## Cavia porcellus LSS – Terpene cyclase/mutase family member

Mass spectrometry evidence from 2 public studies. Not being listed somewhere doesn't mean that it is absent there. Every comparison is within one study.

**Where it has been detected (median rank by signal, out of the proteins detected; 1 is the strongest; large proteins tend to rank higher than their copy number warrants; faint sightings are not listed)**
• retina	#370 of 6600 (1 study)
• choroid	#1000 of 6700 (1 study)
• cochlea	#550 of 1300 (1 study)
• sclera	#2000 of 6100 (1 study)